# Mus musculus Rad23a (UV excision repair protein RAD23 homolog A)

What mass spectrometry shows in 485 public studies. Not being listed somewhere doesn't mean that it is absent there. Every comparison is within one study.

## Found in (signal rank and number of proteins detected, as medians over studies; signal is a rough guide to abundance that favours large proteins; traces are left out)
  C2C12 myoblasts	#370 of 1700 (1 study)
  peritoneal exudate cells	#680 of 4700 (1 study)
  reticulocytes	#450 of 2000 (1 study)
  peritoneal mast cells	#700 of 4700 (1 study)
  natural killer cells	#810 of 4600 (1 study)
  pluripotent stem cells	#1000 of 7000 (1 study)
  diaphragm	#990 of 6100 (1 study)
  aorta	#890 of 4400 (3 studies, 860 to 1900)
  muscle	#800 of 3500 (2 studies, 710 to 890)
  MIN6 cells	#1300 of 8300 (1 study)
  pancreas	#1200 of 7400 (2 studies, 1100 to 1400)
  microglia	#1100 of 6100 (8 studies, middle half 1000 to 2000)
  lens fiber cells	#690 of 2300 (1 study)
  pancreatic epithelial cells	#1100 of 5400 (1 study)
  astrocytes	#1100 of 6200 (1 study)
  extensor digitorum longus muscle	#600 of 1600 (1 study)
  hypothalamus	#1200 of 6300 (3 studies, 970 to 1600)
  embryonic cerebral cortex	#1300 of 6200 (2 studies, 670 to 1800)
  sperm	#1100 of 4200 (3 studies, 1000 to 2100)
  thalamus	#1600 of 8800 (1 study)
  bone marrow	#1300 of 6200 (3 studies, 1200 to 1600)
  spinal cord stem cell cultures	#1200 of 4900 (1 study)
  flexor digitorum brevis muscle	#700 of 1700 (1 study)
  hematopoietic progenitor cells	#1400 of 6600 (1 study)
  BMA3.1A7 cells	#1300 of 5500 (1 study)
  gonadal adipose tissue	#1400 of 6400 (1 study)
  peritoneal macrophages	#1500 of 6800 (1 study)
  liver sinusoidal endothelial cells	#1500 of 6500 (1 study)
  round spermatids	#1400 of 6100 (2 studies)
  activated B cells	#1600 of 7800 (2 studies, 1100 to 2200)
  splenic red pulp macrophages	#1500 of 6400 (1 study)
  rectus femoris muscle	#960 of 2700 (1 study)
  NSC-34 cells	#1500 of 6300 (1 study)
  neuroblastoma tumor	#1700 of 8200 (2 studies, 1500 to 2000)
  quadriceps muscle	#1100 of 3100 (3 studies, 780 to 1600)
  left ventricle	#1300 of 4800 (5 studies, 480 to 1900)
  right ventricle	#1300 of 4800 (4 studies, 440 to 1600)
  spleen	#1500 of 6300 (12 studies, middle half 1200 to 1700)
  epididymal white adipose tissue	#1300 of 4800 (3 studies, 940 to 2300)
  large intestine	#1700 of 7300 (1 study)
  gastrocnemius muscle	#1300 of 4700 (2 studies, 1300 to 1400)
  femur	#1600 of 6200 (1 study)
  muscle stem cells	#1500 of 5900 (2 studies, 890 to 2100)
  marginal zone B cells	#1400 of 4900 (1 study)
  splenic marginal zone B cells	#1400 of 4900 (1 study)
  C2C12 cells	#1600 of 6100 (2 studies, 920 to 2200)
  right atrium	#1500 of 5500 (1 study)
  spleen T cells	#1200 of 3300 (1 study)
  3T3-L1 adipocytes	#1100 of 3000 (1 study)
  midbrain	#1500 of 5100 (1 study)
  striatum	#1600 of 5700 (7 studies, 830 to 4000)
  blood plasma	#1000 of 2400 (1 study)
  CD4+ T cells	#1700 of 6600 (8 studies, middle half 1100 to 2000)
  blood basophils	#1300 of 3700 (1 study)
  cerebellum	#1700 of 6000 (7 studies, 790 to 2800)
  glomeruli	#2100 of 9700 (1 study)
  subcutaneous white adipose tissue	#1700 of 5900 (2 studies, 1400 to 2000)
  soleus muscle	#1300 of 3500 (6 studies, 660 to 2100)
  cytotoxic T cells	#1800 of 6600 (5 studies, 1300 to 3000)
  left atrium	#1600 of 5500 (1 study)
  N9 microglia	#1800 of 6300 (1 study)
  podocytes	#1900 of 7400 (1 study)
  pancreatic cancer cells	#1900 of 7100 (1 study)
  Th2 cells	#1900 of 7200 (2 studies, 1300 to 2500)
  Paneth cells	#1500 of 4600 (1 study)
  cortical astrocytes	#1900 of 6500 (1 study)
  brown adipose tissue	#1600 of 4500 (6 studies, 1100 to 2400)
  skeletal muscle	#1400 of 3500 (12 studies, middle half 950 to 1800)
  granulosa cells	#1300 of 3200 (1 study)
  Paneth cells (Mus musculus with Salmonella enterica)	#1600 of 4600 (1 study)
  thymus	#2100 of 7800 (3 studies, 1100 to 2400)
  ovary	#2000 of 6900 (2 studies, 1800 to 2300)
  tenocytes	#1900 of 6200 (1 study)
  brain endothelial cells	#1700 of 4900 (4 studies, 1300 to 2600)
  kidney tubules	#1900 of 6100 (2 studies, 1800 to 2000)
  testis	#1800 of 5500 (8 studies, middle half 1600 to 2500)
  cerebrospinal fluid	#1100 of 1800 (1 study)
  MH22a cells	#2000 of 6300 (1 study)
  lung	#1900 of 5800 (17 studies, middle half 1600 to 2200)
  heart	#1600 of 4100 (23 studies, middle half 1400 to 2200)
  CD8+ T cells	#2100 of 6800 (10 studies, middle half 1500 to 2500)
  prefrontal cortex	#2000 of 6200 (3 studies, 1500 to 2200)
  intestine	#2000 of 6000 (4 studies, 420 to 2400)
  preosteoclasts	#1900 of 5600 (1 study)
  muscle-tendon junction	#1500 of 3400 (1 study)
  kidney	#2000 of 6000 (15 studies, middle half 1800 to 2400)
  pelvis	#2000 of 6100 (1 study)
  B cells	#2000 of 6000 (3 studies, 1100 to 2500)
  mast cells	#2100 of 6600 (1 study)
  MutuDC cells	#2100 of 6400 (1 study)
  preCFU-E bone marrow progenitors	#1800 of 4400 (1 study)
  distal colon	#2000 of 6000 (1 study)
  T cells	#2100 of 6100 (3 studies, 850 to 2100)
  heart left ventricle	#1700 of 4200 (3 studies, 1200 to 3000)
  fibroblasts	#2100 of 6400 (2 studies, 1300 to 2900)
  embryonic stem cells	#1900 of 5000 (22 studies, middle half 1400 to 2700)
  liver	#1900 of 5100 (59 studies, middle half 1400 to 2600)
  proximal colon	#2100 of 5900 (1 study)
  bone marrow-derived macrophages	#2100 of 6200 (7 studies, 870 to 3800)
  LM3 cells	#2100 of 5800 (1 study)
  γδT17 cells	#2100 of 6100 (1 study)
  thoracic aorta	#2400 of 7900 (1 study)
  lung tumor	#1900 of 5000 (2 studies, 1300 to 2600)
  macrophages	#2000 of 5500 (2 studies, 1800 to 2300)
  peripheral nerve	#1500 of 2900 (1 study)
  leukemia stem cells	#2200 of 6100 (2 studies, 1900 to 2400)
  naive CD8+ T cells	#1900 of 4700 (2 studies, 1500 to 2300)
  dentate gyrus granule cell layer	#1700 of 3700 (1 study)
  lens	#1500 of 3100 (2 studies, 1200 to 1800)
  kidney glomerulus	#2600 of 8800 (1 study)
  hippocampal CA pyramidal cell layer	#1700 of 3800 (1 study)
  NIH-3T3 cells	#2000 of 5300 (6 studies, 870 to 2700)
  bone marrow inflammatory monocytes	#2300 of 6700 (1 study)
  BV-2 cells	#2200 of 6100 (4 studies, 860 to 3700)
  spinal cord	#2100 of 5300 (2 studies, 1500 to 2600)
  ileum	#2200 of 6100 (1 study)
  preMegE bone marrow progenitors	#1900 of 4200 (1 study)
  adipose tissue	#2300 of 6500 (1 study)
  synovial fluid cells	#1600 of 3100 (1 study)
  cerebral cortex	#2400 of 6700 (8 studies, middle half 1900 to 3100)
  neural retina	#2300 of 6200 (2 studies, 2000 to 2600)
  mIMCD3 cells	#2100 of 5400 (1 study)
  hepatocytes	#2200 of 5500 (2 studies, 1900 to 2500)
  forearm bone	#2300 of 6400 (1 study)
  immortalized macrophages	#2000 of 4900 (1 study)
  pancreatic cancer organoids	#2100 of 5100 (1 study)
  pancreatic islets	#2500 of 7200 (4 studies, 1400 to 4300)
  gonadal white adipocytes	#2600 of 7600 (1 study)
  triceps brachii muscle	#1300 of 2000 (1 study)
  forepaw	#1800 of 3500 (1 study)
  visceral adipose tissue	#2400 of 6300 (2 studies, 1900 to 2900)
  retina	#2000 of 4500 (9 studies, middle half 1800 to 2200)
  heart infarct border zone	#1600 of 2900 (1 study)
  lung fibroblasts	#2600 of 7100 (1 study)
  jejunum	#2700 of 7600 (2 studies, 1200 to 4100)
  Th17 cells	#2100 of 4600 (2 studies, 1600 to 2500)
  bEnd.3 cells	#2200 of 5300 (2 studies, 1700 to 2800)
  small intestine	#2400 of 6000 (2 studies, 1000 to 3700)
  C2C12 myotubes	#1900 of 3700 (4 studies, 770 to 2300)
  brain	#2400 of 6000 (22 studies, middle half 1900 to 3100)
  cancer-associated fibroblasts	#2300 of 5500 (1 study)
  naive CD4+ T cells	#1800 of 3100 (1 study)
  small cell lung cancer cells	#2400 of 5700 (1 study)
  bone marrow pro/pre-B cells	#2100 of 4200 (1 study)
  sciatic nerve	#1900 of 3300 (3 studies, 1500 to 2000)
  cardiac outflow tract	#2600 of 6200 (1 study)
  embryo head	#2800 of 7400 (1 study)
  bone marrow monocytes	#2100 of 4100 (1 study)
  AML cells	#2500 of 5600 (1 study)
  Hepa 1-6 cells	#2600 of 6100 (2 studies, 2200 to 2900)
  NCU10K cells	#2000 of 3600 (1 study)
  Hoxb8-derived macrophages	#2200 of 4300 (1 study)
  hepatoma cells	#3100 of 8600 (1 study)
  embryonic fibroblasts	#2500 of 5300 (20 studies, middle half 1700 to 3000)
  E0771 cells	#2600 of 6000 (1 study)
  GT1-7 cells	#2100 of 3700 (1 study)
  tibialis anterior muscle	#1900 of 3000 (1 study)
  subcutaneous adipose tissue	#2700 of 6200 (2 studies, 2200 to 3200)
  back skin	#2100 of 3600 (1 study)
  spermatogonia	#2900 of 7300 (1 study)
  cortical thymic epithelial cells	#1900 of 2900 (1 study)
  neural stem cells	#2200 of 4000 (3 studies, 2000 to 2400)
  glomerular endothelial cells	#2200 of 4000 (1 study)
  nucleus accumbens	#2600 of 5400 (1 study)
  RAW264.7 cells	#2600 of 5300 (3 studies, 1800 to 3900)
  intestinal epithelial cells	#3100 of 7300 (1 study)
  stomach	#3200 of 7700 (3 studies, 1900 to 3600)
  retinal progenitor cells	#2500 of 4700 (1 study)
  spinal cord neural stem cells	#2700 of 5400 (1 study)
  Neuro-2a cells	#3100 of 7200 (2 studies, 2500 to 3800)
  ML-1 cells	#3100 of 7000 (1 study)
  ventral tegmental area	#2100 of 3200 (1 study)
  colon	#3000 of 6100 (6 studies, 860 to 4200)
  immortalized bone marrow-derived macrophages	#2400 of 3900 (4 studies, 250 to 2800)
  sublingual gland	#2400 of 3900 (1 study)
  cortex	#3200 of 6700 (1 study)
  iKras PDAC cells	#2800 of 5100 (1 study)
  colon epithelial cells	#3200 of 6800 (3 studies, 1700 to 3900)
  Pfa1 cells	#2500 of 4100 (1 study)
  cortical GFP-negative cells	#2700 of 4700 (1 study)
  CLU177 cells	#2500 of 4100 (1 study)
  intestinal organoids	#2900 of 5300 (2 studies, 2600 to 3200)
  cecum	#2600 of 4200 (1 study)
  hippocampus	#3000 of 5400 (22 studies, middle half 1800 to 3200)
  neocortex	#2900 of 5100 (1 study)
  T-cell blasts	#2600 of 4100 (1 study)
  Ba/F3 cells	#3000 of 5300 (2 studies, 2700 to 3300)
  submandibular gland	#2600 of 3900 (1 study)
  spleen B cells	#3300 of 5900 (2 studies, 2200 to 4300)
  Hoxb8 progenitor cells	#2900 of 4800 (1 study)
  liver endothelial cells	#2800 of 4100 (1 study)
  corpus callosum	#2900 of 4500 (1 study)
  lymph node T cells	#3800 of 7000 (1 study)
  cortical neurons	#3800 of 7000 (2 studies, 1900 to 5700)
  blood progenitor cells	#4100 of 8300 (1 study)
  activated splenocytes	#3300 of 5000 (1 study)
  forebrain	#4100 of 7600 (1 study)
  cultured microglia	#3900 of 7000 (1 study)
  IMG microglial cells	#4200 of 7700 (2 studies, 3700 to 4600)
  skin fibroblasts	#3500 of 5400 (1 study)
  spermatocytes	#4000 of 7000 (1 study)
  primary myoblasts	#3800 of 6000 (1 study)
  J774A.1 cells	#3800 of 5900 (1 study)
  LLC cells	#3700 of 5500 (1 study)
  cardiomyocytes	#3800 of 5800 (2 studies, 3700 to 3800)
  embryo	#3900 of 5700 (1 study)
  colon epithelium (Mus musculus with Citrobacter rodentium)	#4100 of 6300 (1 study)
  spinal cord macrophages	#4800 of 8400 (1 study)
  posterior presomitic mesoderm	#4700 of 7400 (1 study)
  anterior presomitic mesoderm	#4900 of 7500 (1 study)
  B16-F10 cells	#4900 of 7400 (1 study)
  somites	#4900 of 7500 (1 study)
  hippocampal neurons	#5500 of 8000 (1 study)

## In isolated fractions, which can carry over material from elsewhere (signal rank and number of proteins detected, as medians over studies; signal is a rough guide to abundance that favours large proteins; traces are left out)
  K7M2 cells, extracellular vesicles	#190 of 700 (1 study)
  cancer-associated fibroblasts, culture medium	#480 of 3400 (1 study)
  gonadal white adipocytes, culture medium	#990 of 6900 (1 study)
  skeletal muscle, soluble fraction	#790 of 3100 (1 study)
  C2C12 cells, cytoplasm	#1200 of 6900 (1 study)
  small intestinal epithelial cells, cytosol	#1200 of 4900 (1 study)
  striatum, synaptosomes	#1600 of 7800 (1 study)
  bone marrow, cytoplasm	#1700 of 7300 (1 study)
  brain microvessels, microvascular fragments	#2500 of 9100 (1 study)

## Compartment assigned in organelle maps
  cytoplasm (UniProt gives nucleus)	liver

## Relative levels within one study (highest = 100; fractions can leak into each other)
  microglia 100, BV-2 cells 30, cultured microglia 22
  skeletal muscle 100, heart 55, kidney 48, small intestine 38, down to lung 20
  fractions of neural stem cells: cytosol 100, whole 65, nucleus 14

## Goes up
  trametinib plus nintedanib (7 days) vs untreated, in secreted proteins in concentrated culture supernatant of mouse 9091 pancreatic cancer cells: 1.6× (n=3)
  activated vs naive, in primary B cells from mouse lymph nodes: 2.1× (n=3)
  Clpp knockout plus Lonp1 knockdown vs control, in immortalized mouse embryonic fibroblasts: 1.7× (n=3)
  CHIR99021 only (PD0325901 withdrawn) for 3 days vs 2iL, in mouse E14Tg2a embryonic stem cells: 1.7× (n=3)
  Klhl13 and Dusp9 heterozygous deletion vs XX wild type, in female 1.8 XX mouse embryonic stem cells: 1.7× (n=6)
  mTOR inhibitor (48 h) vs untreated, in mouse E14 embryonic stem cells: 2.1× (n=3)
  high-fat diet-induced obesity vs chow-fed control, in inguinal white adipose tissue of adult male C57BL/6J mice: 1.9× (n=5)
  early pachytene vs zygotene spermatocytes, in sorted male germ cells from mouse testis: 2.6× (n=3)

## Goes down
  LPS + IL-4 stimulation vs naive, in primary B cells from mouse lymph nodes, activated in culture: 1.8× (n=3)
  LPS and IL-4 (24 h) vs naive, in CD19+ B cells sorted from lymph nodes of adult C57BL/6 mice: 2.1× (n=3)
  anti-CD40 + IL-4 (40 h) vs naive, in B cells purified from lymph nodes of adult C57BL/6 mice: 2.4× (n=3)
  anti-IgM + anti-CD40 (40 h) vs naive, in B cells purified from lymph nodes of adult C57BL/6 mice: 2.4× (n=3)
  anti-IgM + anti-CD40 + IL-4 (40 h) vs naive, in B cells purified from lymph nodes of adult C57BL/6 mice: 2.4× (n=3)
  anti-IgM + IL-4 (40 h) vs naive, in B cells purified from lymph nodes of adult C57BL/6 mice: 2.3× (n=3)
  adenine-induced chronic kidney disease vs control diet, both vehicle-treated, in tibial bone marrow of adult male C57BL/6JCrl mice: 1.6× (n=5)
  Compound 27 Elovl1 inhibitor (7 days) vs vehicle, in membrane fraction of bone marrow cells from INR leukemic mice co-cultured with bone marrow endothelial cells: 1.7× (n=3)
  CD3/CD28 stimulation for 48 h vs not stimulated, Foxk1 knockout, in CD8+ T cells from wild-type mice: 2.2× (n=4)
  wild-type C. rodentium-attached cells (6 dpi) vs uninfected, in EpCAM+ colonic epithelial cells sorted from distal colon of C57BL/6 mice: 1.4× (n=3)
  CRM12 C. rodentium-attached cells (6 dpi) vs uninfected, in EpCAM+ colonic epithelial cells sorted from distal colon of C57BL/6 mice: 1.5× (n=3)
  serum/LIF steady state vs 2iL ground state, in mouse E14Tg2a embryonic stem cells: 2.1× (n=3)
  2iL to serum/LIF for 7 days vs 2iL, in mouse E14Tg2a embryonic stem cells: 1.6× (n=3)
  Pam3CSK4 priming then transfected Kdo2-lipid A vs untreated, in immortalized bone-marrow-derived macrophages from mice: 2× (n=3)
  Pam3CSK4 priming then transfected lipid IVa vs untreated, in immortalized bone-marrow-derived macrophages from mice: 2.3× (n=3)
  Slc33a1 knockout with empty vector vs Slc33a1 cDNA add-back, in Slc33a1 knockout KPK mouse lung cancer cells: 1.4× (n=3)
  Suox knockout vs wild type, in liver of mice: 1.6× (n=5)
  Oat knockout vs heterozygous, in retina of Oat mutant mouse line: 1.6× (n=4)
  zygotene vs leptotene spermatocytes, in sorted male germ cells from mouse testis: 1.9× (n=3)
  activated (CD11a-positive) vs control (CD11a-negative) CD4+ T cells, in P2rx7 knockout mice, in flow-sorted splenic CD4+ T cells from Plasmodium chabaudi-infected mice at day 6 of infection: 1.8× (n=3)
  hypoxia vs normoxia, wild type, in murine T cells: 1.8× (n=4)
  Mov10l1 conditional knockout vs littermate control, in testes of adult mice: 2× (n=5)

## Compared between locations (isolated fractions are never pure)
  kidney vs brain, in Mus musculus: 1.4× higher (n=2)
  kidney vs liver, ZT4, in Mus musculus nuclear extract: 3.1× higher (n=3)
  kidney vs liver, ZT7, in Mus musculus nuclear extract: 3.2× higher (n=3)
  mesangial cells vs endothelial cells, in Mus musculus: 2.4× lower (n=5)
  nucleus vs whole cell input, in mouse neural stem cells: 3.4× lower (n=4)
  nucleus vs cytosol, in mouse neural stem cells: 5.5× lower (n=4)
  podocytes vs endothelial cells, in Mus musculus: 1.9× lower (n=5)
  tendon vs central muscle, in soleus muscle of mice, dissected into parts: 3.1× lower (n=4)
  tendon vs muscle-tendon junction, in soleus muscle of mice, dissected into parts: 3.4× lower (n=4)
  thymus vs spleen, in Mus musculus: 2.2× lower (n=3)

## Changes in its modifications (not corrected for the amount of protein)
  S123 phosphorylation (P54726): chronic insulin vs untreated, both insulin-stimulated, in mouse 3T3-L1 adipocytes differentiated in culture: 1.7× higher (n=4)
  S123 phosphorylation (P54726): dexamethasone vs untreated, both insulin-stimulated, in mouse 3T3-L1 adipocytes differentiated in culture: 1.7× higher (n=4)
  S123 phosphorylation (P54726): dexamethasone vs untreated, both unstimulated, in mouse 3T3-L1 adipocytes differentiated in culture: 1.8× higher (n=4)
  S123 phosphorylation (P54726): Ybx1 shRNA knockdown vs non-targeting shRNA, in mouse Ba/F3 pro-B cells expressing JAK2 V617F: 1.8× higher (n=4)
  S123 phosphorylation (P54726): 32 °C vs 37 °C, both in 350 mOsm/l medium, in quiescent primary lung fibroblasts from mice, grown to confluence in culture: 1.6× lower (n=2)
  S123 phosphorylation (P54726): p38a deletion (4-hydroxytamoxifen) vs ethanol vehicle, in mouse mammary tumour cells with a conditional p38a (Mapk14) allele, SILAC-labelled cultures, phosphopeptide-enriched: 1.6× higher (n=7)
  S133 phosphorylation (P54726): Ybx1 shRNA knockdown vs non-targeting shRNA, in mouse Ba/F3 pro-B cells expressing JAK2 V617F: 1.8× higher (n=4)
  S140 phosphorylation (P54726): insulin (100 nM, 10 min) vs no insulin, in control cells, in mouse 3T3-L1 adipocytes differentiated in culture: quantified only in control insulin (n=6)
  S140 phosphorylation (P54726): insulin (100 nM, 10 min) vs no insulin, in dexamethasone-treated cells, in mouse 3T3-L1 adipocytes differentiated in culture: quantified only in dex insulin (n=4)
  S92 phosphorylation (P54726): insulin stimulation vs no insulin, both untreated, in 3T3-L1 adipocytes differentiated in culture from fibroblasts: 1.9× higher (n=4)
  S92 phosphorylation (P54726): ruxolitinib and EPO vs EPO alone, wild-type JAK2, in mouse Ba/F3 pro-B cells expressing JAK2: 2.1× lower (n=4)
  T94 phosphorylation (P54726): p38a deletion (4-hydroxytamoxifen) vs ethanol vehicle, in mouse mammary tumour cells with a conditional p38a (Mapk14) allele, SILAC-labelled cultures, phosphopeptide-enriched: 2.1× higher (n=7)